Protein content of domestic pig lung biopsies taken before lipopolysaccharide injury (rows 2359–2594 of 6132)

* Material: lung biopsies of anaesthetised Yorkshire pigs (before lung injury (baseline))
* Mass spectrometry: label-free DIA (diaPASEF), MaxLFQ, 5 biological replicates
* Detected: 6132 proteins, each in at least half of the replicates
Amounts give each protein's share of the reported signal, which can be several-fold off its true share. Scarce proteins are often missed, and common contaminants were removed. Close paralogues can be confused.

2359. ABLIM3, Actin binding LIM protein family member 3 [F1RLA7]	55 ppm
2360. LOC100624077, Endogenous retrovirus group V member 2 Env polyprotein [A0A287BEY3]	55 ppm
2361. FES, Tyrosine-protein kinase [F1RMJ0]	55 ppm
2362. APP, Amyloid-beta precursor protein [P79307]	55 ppm
2363. UBAP2L, Ubiquitin associated protein 2 like [A0A287A0B3]	55 ppm
2364. FNBP1L, Formin-binding protein 1-like [F1S535]	55 ppm
2365. TRIP10, Cdc42-interacting protein 4 isoform 1 [I3LAS2]	55 ppm
2366. P4HA1, procollagen-proline 4-dioxygenase [A0A286ZUW5]	55 ppm
2367. FABP4, Fatty acid-binding protein, adipocyte [O97788]	55 ppm
2368. FBXO6, F-box protein 6 [A0A287A070]	55 ppm
2369. TPR, Nucleoprotein TPR [A0A286ZJ74]	55 ppm
2370. EPHX2, Epoxide hydrolase 2 [A0A287A929]	55 ppm
2371. PSMB6, Proteasome 20S subunit beta 6 [A0A5G2R4Y9]	55 ppm
2372. TOMM20, Mitochondrial import receptor subunit TOM20 homolog [A0A5G2QYI5]	55 ppm
2373. PPM1A, Protein phosphatase 1A [F1SSI1]	55 ppm
2374. RCN3, Reticulocalbin 3 [I3LMU6]	55 ppm
2375. EPB41L5, Band 4.1-like protein 5 [A0A286ZYD4]	55 ppm
2376. SHMT2, Serine hydroxymethyltransferase [A0A287BKR2]	55 ppm
2377. L3HYPDH, trans-L-3-hydroxyproline dehydratase [A0A286ZTS1]	55 ppm
2378. ARHGAP18, Rho GTPase activating protein 18 [F1S2Z5]	54 ppm
2379. SIRPA, Ig-like domain-containing protein [M9MMN6]	54 ppm
2380. TOMM40, Translocase of outer mitochondrial membrane 40 [A0A5G2QLH6]	54 ppm
2381. LUC7L3, LUC7 like 3 pre-mRNA splicing factor [A0A287ACS0]	54 ppm
2382. CRP, C-reactive protein [A0A5G2QPP1]	54 ppm
2383. TTC38, Tetratricopeptide repeat protein 38 [A0A287AH70]	54 ppm
2384. VPS13C, Vacuolar protein sorting 13 homolog C [A0A5G2QD22]	54 ppm
2385. WASHC1, WH2 domain-containing protein [A0A287BQQ1]	54 ppm
2386. NUP133, Nucleoporin 133 [A0A5G2QBV2]	54 ppm
2387. ECPAS, Ecm29 proteasome adaptor and scaffold [A0A287ARA7]	54 ppm
2388. PKN1, Serine/threonine-protein kinase N1 [A0A287AYN9]	54 ppm
2389. THOC3, THO complex 3 [F1S386]	54 ppm
2390. DPYD, Dihydropyrimidine dehydrogenase [F1S550]	54 ppm
2391. VPS35L, VPS35 endosomal protein-sorting factor-like [I3L667]	54 ppm
2392. APOA2, Apolipoprotein A-II [A0A481BCM9]	54 ppm
2393. VAMP7, Vesicle associated membrane protein 7 [A0A287AF51]	54 ppm
2394. TP53I11, Tumor protein p53-inducible protein 11 [A0A286ZVX6]	54 ppm
2395. JAK1, Tyrosine-protein kinase [A0A286ZLI2]	54 ppm
2396. SRP54, Signal recognition particle 54 kDa protein [F2Z5M9]	54 ppm
2397. HIBCH, 3-hydroxyisobutyryl-CoA hydrolase [A0A287BBF3]	54 ppm
2398. UBE2O, Ubiquitin conjugating enzyme E2 O [A0A287B778]	54 ppm
2399. PTS, 6-pyruvoyl tetrahydrobiopterin synthase [F1SM93]	54 ppm
2400. TLE3, TLE family member 3, transcriptional corepressor [F1SIT5]	54 ppm
2401. DENND10, DENN domain containing 10 [F1S4P4]	54 ppm
2402. A0A286ZI26	54 ppm
2403. ANP32E, Acidic leucine-rich nuclear phosphoprotein 32 family member [A0A286ZL69]	54 ppm
2404. NOP10, Nucleolar protein 10 [A0A287B5Z8]	54 ppm
2405. ERH, Enhancer of rudimentary homolog [F2Z5J5]	54 ppm
2406. TSTD1, Thiosulfate sulfurtransferase like domain containing 1 [F1S179]	54 ppm
2407. SNX27, Sorting nexin-27 [A0A5G2QNG8]	54 ppm
2408. UBE2E2, Ubiquitin conjugating enzyme E2 E2 [K7GNR7]	54 ppm
2409. RAB3GAP2, RAB3 GTPase activating non-catalytic protein subunit 2 [A0A287BB18]	54 ppm
2410. CUL2, Cullin-2 [A0A5G2R828]	54 ppm
2411. SRP14, Signal recognition particle 14 kDa protein [A0A5G2QU85]	54 ppm
2412. NCAM1, Neural cell adhesion molecule 1 [K7GPB6]	54 ppm
2413. IRF3, Interferon regulatory factor 3 [K7GM32]	54 ppm
2414. EIF2A, Eukaryotic translation initiation factor 2A [A0A5G2RAB3]	53 ppm
2415. AQP1, Aquaporin-1 [Q6PQZ1]	53 ppm
2416. MAP2K3, Mitogen-activated protein kinase kinase 3 [A0A286ZTK8]	53 ppm
2417. HM13, Histocompatibility minor 13 [A0A287AIQ7]	53 ppm
2418. PRKCB, Protein kinase C [K9J4L8]	53 ppm
2419. GMPR, GMP reductase [A0A5G2QD15]	53 ppm
2420. NEBL, Nebulette [A0A287AHR6]	53 ppm
2421. BAZ1B, Bromodomain adjacent to zinc finger domain 1B [I3LCE6]	53 ppm
2422. EMC3, ER membrane protein complex subunit 3 [F1SQC6]	53 ppm
2423. A0A287BLH9, Ig-like domain-containing protein	53 ppm
2424. SNRPD1, Small nuclear ribonucleoprotein Sm D1 [F2Z5G9]	53 ppm
2425. AGK, Acylglycerol kinase, mitochondrial [B8XSJ0]	53 ppm
2426. EPN2, Epsin 2 [A0A287B8Y9]	53 ppm
2427. FAF2, FAS-associated factor 2 [A0A286ZMY6]	53 ppm
2428. KIAA1217, KIAA1217 [A0A8X9AEX3]	53 ppm
2429. TIA1, TIA1 cytotoxic granule associated RNA binding protein [I3LRX5]	53 ppm
2430. PEA15, Astrocytic phosphoprotein PEA-15 [A0A287AC69]	53 ppm
2431. BASP1, Brain acid soluble protein 1 [A0A287ALA0]	53 ppm
2432. IFIT5, Interferon induced protein with tetratricopeptide repeats 5 [F1SCY0]	53 ppm
2433. MAPK9, Stress-activated protein kinase JNK [A0A287APM5]	53 ppm
2434. LDB3, LIM zinc-binding domain-containing protein [A0A287AYR8]	53 ppm
2435. PTPN12, protein-tyrosine-phosphatase [A0A287BKD5]	53 ppm
2436. FNBP1, Formin binding protein 1 [A0A8W4FQG7]	53 ppm
2437. STRIP1, Striatin-interacting protein 1 [F1S614]	53 ppm
2438. CYP4V2, Cytochrome P450 family 4 subfamily V member 2 [A0A287B1J6]	53 ppm
2439. ME3, Malic enzyme [F1STS4]	53 ppm
2440. COASY, Bifunctional coenzyme A synthase [Q8MIR4]	53 ppm
2441. RFX5, DNA-binding protein RFX5 isoform X1 [F1ST00]	53 ppm
2442. MRM1, rRNA methyltransferase 1, mitochondrial [F1S1B8]	53 ppm
2443. CREB1, cAMP responsive element binding protein 1 [A0A287AJL6]	53 ppm
2444. CPT1A, carnitine O-palmitoyltransferase [F1RY68]	53 ppm
2445. C2, Complement C2 [F1RQW7]	53 ppm
2446. MYCT1, MYC target 1 [A0A480M2T4]	53 ppm
2447. MSRA, peptide-methionine (S)-S-oxide reductase [F1RJP8]	53 ppm
2448. ATAD3A, ATPase family AAA domain containing 3A [F1RJE4]	53 ppm
2449. SMAP1, Small ArfGAP 1 [A0A286ZRC5]	53 ppm
2450. ABR, Active breakpoint cluster region-related protein [A0A287BT99]	52 ppm
2451. CSDE1, Cold shock domain containing E1 [A0A287B2T9]	52 ppm
2452. CPSF7, Cleavage and polyadenylation specific factor 7 [F1RKQ8]	52 ppm
2453. CAPN5, Calpain 5 [F1SUK6]	52 ppm
2454. PLEKHA2, Pleckstrin homology domain containing A2 [A0A287BNI0]	52 ppm
2455. NUDCD3, NudC domain containing 3 [A0A5G2QC72]	52 ppm
2456. CCDC47, PAT complex subunit CCDC47 [I3LAE8]	52 ppm
2457. SELENOT, Selenoprotein T [A0A8W4FLG5]	52 ppm
2458. MTREX, Exosome RNA helicase MTR4 [F1SLL6]	52 ppm
2459. PAF1, RNA polymerase II-associated factor 1 homolog [A0A5G2R544]	52 ppm
2460. PSMB10, Proteasome subunit beta [A0A287BRV0]	52 ppm
2461. PPP6C, Serine/threonine-protein phosphatase [F2Z5N6]	52 ppm
2462. NDUFB11, NADH dehydrogenase [ubiquinone] 1 beta subcomplex subunit 11, mitochondrial [A0A5G2R381]	52 ppm
2463. REXO2, Oligoribonuclease, mitochondrial [A0A286ZIZ9]	52 ppm
2464. DENND4C, DENN domain containing 4C [A0A286ZPQ4]	52 ppm
2465. NCBP2, Nuclear cap-binding protein subunit 2 [F2Z5Q9]	52 ppm
2466. QNG1, Queuosine salvage protein [A0A480Y9B4]	52 ppm
2467. PAIP1, Poly(A) binding protein interacting protein 1 [A0A287AHU1]	52 ppm
2468. BCLAF1, BCL2 associated transcription factor 1 [A0A286ZMT9]	52 ppm
2469. LRRC47, Leucine rich repeat containing 47 [A0A287AYY7]	52 ppm
2470. AP1S1, AP complex subunit sigma [A0A5G2QSL5]	52 ppm
2471. RAC3, Rac family small GTPase 3 [A0A287ATV4]	52 ppm
2472. PML, PML nuclear body scaffold [A0A287AZS0]	52 ppm
2473. PTPRM, protein-tyrosine-phosphatase [A0A287AGX0]	52 ppm
2474. BPNT1, 3'(2'),5'-bisphosphate nucleotidase 1 [F1S9K3]	52 ppm
2475. MRRF, Mitochondrial ribosome recycling factor [F1SLQ7]	52 ppm
2476. ANO6, Anoctamin [F1SGY1]	52 ppm
2477. AMDHD2, N-acetylglucosamine-6-phosphate deacetylase [A0A286ZZ76]	52 ppm
2478. FBLN2, Fibulin 2 [F1SPG5]	52 ppm
2479. CRLF3, Cytokine receptor-like factor 3 [F1RKV7]	52 ppm
2480. LACTB2, Endoribonuclease LACTB2 [F1RU12]	52 ppm
2481. GNS, N-acetylglucosamine-6-sulfatase [A0A287A524]	52 ppm
2482. CUL5, Cullin 5 [A0A5G2R2M6]	51 ppm
2483. TBC1D17, TBC1 domain family member 17 [A0A5G2R6H3]	51 ppm
2484. SPAG9, Sperm associated antigen 9 [A0A286ZRZ7]	51 ppm
2485. AFG3L2, AFG3 like matrix AAA peptidase subunit 2 [A0A8W4F7C8]	51 ppm
2486. TMEM263, Transmembrane protein 263 [A0A5G2QVT2]	51 ppm
2487. RCSD1, RCSD domain containing 1 [A0A5G2RF79]	51 ppm
2488. SRSF10, Serine and arginine rich splicing factor 10 [A0A287B770]	51 ppm
2489. HPGD, 15-hydroxyprostaglandin dehydrogenase [D0G6X9]	51 ppm
2490. INPP1, Inositol polyphosphate 1-phosphatase isoform X1 [F1SN51]	51 ppm
2491. ACAD9, Acyl-CoA dehydrogenase family member 9 [I3LUR5]	51 ppm
2492. GNPDA2, Glucosamine-6-phosphate isomerase [F1S3T0]	51 ppm
2493. TMED2, GOLD domain-containing protein [A0A8W4FFC7]	51 ppm
2494. PMM2, Phosphomannomutase [A0A5G2QI20]	51 ppm
2495. POGLUT2, Protein O-glucosyltransferase 2 [F1RLQ5]	51 ppm
2496. PPFIBP1, PPFIA binding protein 1 [A0A8W4FDR0]	51 ppm
2497. MAP1S, Microtubule associated protein 1S [F1S939]	51 ppm
2498. RMDN3, Regulator of microtubule dynamics 3 [A0A287BBC9]	51 ppm
2499. NDUFA10, NADH dehydrogenase [ubiquinone] 1 alpha subcomplex subunit 10, mitochondrial [A0A8W4FPJ5]	51 ppm
2500. SLK, non-specific serine/threonine protein kinase [A0A287APG0]	51 ppm
2501. VCP, Transitional endoplasmic reticulum ATPase [A0A5G2RLZ5]	51 ppm
2502. RNF114, E3 ubiquitin-protein ligase RNF114 [Q6J1I8]	51 ppm
2503. PTPRA, Receptor-type tyrosine-protein phosphatase alpha [A0A287AV68]	51 ppm
2504. K7GNH3, Ankyrin-3	51 ppm
2505. HOOK3, Protein Hook homolog 3 [A0A287AUQ4]	51 ppm
2506. MYO1E, Myosin IE [A0A5G2R8T3]	51 ppm
2507. KIF1B, Kinesin family member 1B [A0A287BAU3]	51 ppm
2508. ITGA8, Integrin subunit alpha 8 [F1RW86]	51 ppm
2509. STX12, Syntaxin 12 [I3LHT9]	51 ppm
2510. MYEF2, Myelin expression factor 2 [A0A287BM58]	51 ppm
2511. CD38, ADP-ribosyl cyclase/cyclic ADP-ribose hydrolase [A0A5G2QDP6]	51 ppm
2512. TSPAN9, Tetraspanin-9 [Q06AA5]	51 ppm
2513. DRG1, Developmentally-regulated GTP-binding protein 1 [F1RPB7]	51 ppm
2514. RIGI, RNA helicase [A0A287AMJ0]	51 ppm
2515. SEC62, Translocation protein SEC62 [I3LND2]	51 ppm
2516. KYNU, Kynureninase [F1S0H1]	51 ppm
2517. MBOAT7, Membrane bound O-acyltransferase domain containing 7 [F1RNH0]	51 ppm
2518. SARNP, SAP domain-containing ribonucleoprotein [A0A8W4FHL7]	50 ppm
2519. EPDR1, Mammalian ependymin-related protein 1 [I3LRH5]	50 ppm
2520. MUC1, Mucin 1, cell surface associated [F1RGR9]	50 ppm
2521. TMEM205, Transmembrane protein 205 [A0A287BCE5]	50 ppm
2522. A0A287B3M4	50 ppm
2523. ADPGK, ADP dependent glucokinase [A0A5G2QK01]	50 ppm
2524. ECI2, Enoyl-CoA delta isomerase 2 [F1RWZ4]	50 ppm
2525. TMCO1, Calcium load-activated calcium channel [C5HGF3]	50 ppm
2526. PPP2R5A, Serine/threonine-protein phosphatase 2A 56 kDa regulatory subunit [F1S2V7]	50 ppm
2527. LOC110258323, Protein S100 [A0A286ZP11]	50 ppm
2528. MYG1, MYG1 exonuclease [A0A287A0Y1]	50 ppm
2529. SEPTIN1, Septin [F1RG60]	50 ppm
2530. ZMPSTE24, CAAX prenyl protease [I3LR30]	50 ppm
2531. STRN, Striatin [F1S4P0]	50 ppm
2532. PHF5A, PHD finger protein 5A [A0A286ZJW8]	50 ppm
2533. DNAJA3, DnaJ heat shock protein family (Hsp40) member A3 [A0A287AJ91]	50 ppm
2534. A0A5G2R2W7, EGF-like domain-containing protein	50 ppm
2535. THOC2, THO complex subunit 2 [A0A287AC85]	50 ppm
2536. FNTB, Protein farnesyltransferase subunit beta [F1SA56]	50 ppm
2537. GFPT2, glutamine--fructose-6-phosphate transaminase (isomerizing) [F1S5Q1]	50 ppm
2538. CLPP, ATP-dependent Clp protease proteolytic subunit [A0A286ZRL1]	50 ppm
2539. IWS1, Interacts with SUPT6H, CTD assembly factor 1 [A0A287BHZ5]	50 ppm
2540. DCAF1, DDB1 and CUL4 associated factor 1 [A0A287AWA9]	50 ppm
2541. CTBP2, C-terminal-binding protein 2 [F1SDN6]	50 ppm
2542. RBMS3, RNA binding motif single stranded interacting protein 3 [A0A5G2R977]	50 ppm
2543. PIN1, Peptidyl-prolyl cis-trans isomerase [I3LLH5]	50 ppm
2544. TXNL4A, Thioredoxin-like protein [A0A287A0V4]	50 ppm
2545. CARM1, Histone-arginine methyltransferase CARM1 [A0A5G2QW64]	50 ppm
2546. RALGAPB, Ral GTPase activating protein non-catalytic subunit beta [F1SDX4]	50 ppm
2547. CCAR1, Cell division cycle and apoptosis regulator protein 1 [F1SUH2]	50 ppm
2548. ERMP1, Endoplasmic reticulum metallopeptidase 1 [F1SMM0]	50 ppm
2549. NAA15, N-alpha-acetyltransferase 15, NatA auxiliary subunit [A0A8W4FI36]	50 ppm
2550. C9H1orf116, Chromosome 9 C1orf116 homolog [A0A287AN31]	50 ppm
2551. PLCB1, 1-phosphatidylinositol 4,5-bisphosphate phosphodiesterase [A0A480K9S0]	49 ppm
2552. VPS26C, Vacuolar protein sorting-associated protein 26C [A0A8W4FIT5]	49 ppm
2553. IGF2R, Insulin like growth factor 2 receptor [F1SB67]	49 ppm
2554. CNBP, CCHC-type zinc finger nucleic acid binding protein [A0A287B975]	49 ppm
2555. NDUFB9, NADH dehydrogenase [ubiquinone] 1 beta subcomplex subunit 9 [K7GSE5]	49 ppm
2556. ILVBL, 2-hydroxyacyl-CoA lyase 2 [A0A5G2RCA6]	49 ppm
2557. IFI35, Interferon induced protein 35 [I3LGI4]	49 ppm
2558. ITGA9, Integrin alpha-9 [F1RRC1]	49 ppm
2559. GAK, Cyclin G associated kinase [A0A5G2QQ26]	49 ppm
2560. NT5E, 5'-nucleotidase [K7GSR6]	49 ppm
2561. TXNRD2, thioredoxin-disulfide reductase [A0A5G2RKP4]	49 ppm
2562. HMBS, hydroxymethylbilane synthase [A0SNU8]	49 ppm
2563. PTPN9, Protein tyrosine phosphatase non-receptor type 9 [F1SJ71]	49 ppm
2564. BNIP2, BCL2 interacting protein 2 [A0A287ANU3]	49 ppm
2565. PRPF4B, Serine/threonine-protein kinase PRP4 homolog [F1RWZ2]	49 ppm
2566. A0A287A8G7, Uncharacterized protein	49 ppm
2567. CSF1R, receptor protein-tyrosine kinase [A0A5G2QIU0]	49 ppm
2568. CDC42EP1, CDC42 effector protein 1 [A0A480P3R5]	49 ppm
2569. SRP9, Signal recognition particle 9 kDa protein [A0A8W4FBZ1]	49 ppm
2570. A0A287ARH4, E3 ubiquitin-protein ligase RNF213	49 ppm
2571. APPL2, Adaptor protein, phosphotyrosine interacting with PH domain and leucine zipper 2 [F6Q7B0]	49 ppm
2572. ARG1, Arginase-1 [Q95JC8]	49 ppm
2573. IL16, Pro-interleukin-16 [A0A288CFU1]	49 ppm
2574. GCLM, GCS light chain [A0A287AA47]	49 ppm
2575. ERBIN, Erbin [A0A287AVI3]	49 ppm
2576. FGR, Tyrosine-protein kinase [A0A287B9K1]	49 ppm
2577. PMPCA, Peptidase, mitochondrial processing subunit alpha [A0A286ZRT5]	49 ppm
2578. EXOC6B, Exocyst complex component [A0A286ZIH5]	49 ppm
2579. PAAF1, Proteasomal ATPase-associated factor 1 [F2Z5W5]	49 ppm
2580. EXOC2, Exocyst complex component 2 [F1RXP8]	49 ppm
2581. USP39, U4/U6.U5 tri-snRNP-associated protein 2 [A0A5G2RBP5]	49 ppm
2582. ADAM9, ADAM metallopeptidase domain 9 [F1RZL4]	48 ppm
2583. TUBB1, Tubulin beta chain [A5GFX6]	48 ppm
2584. OGT, UDP-N-acetylglucosamine--peptide N-acetylglucosaminyltransferase 110 kDa subunit [K7GSL3]	48 ppm
2585. LGALS13, Galectin [B7U2G5]	48 ppm
2586. PDS5B, PDS5 cohesin associated factor B [A0A286ZSB7]	48 ppm
2587. SMS, Spermine synthase [K7GPY8]	48 ppm
2588. PSMD14, Proteasome 26S subunit, non-ATPase 14 [F1RPQ3]	48 ppm
2589. MMP9, Matrix metallopeptidase 9 [A0A287AZD5]	48 ppm
2590. UBE3C, HECT-type E3 ubiquitin transferase [F1SHV8]	48 ppm
2591. DIAPH2, Diaphanous related formin 2 [A0A5G2QFW7]	48 ppm
2592. CPSF3, Cleavage and polyadenylation specificity factor subunit 3 [I3LKR1]	48 ppm
2593. A0A5G2REG7, Protein S100	48 ppm
2594. DDX42, RNA helicase [F1RSJ7]	48 ppm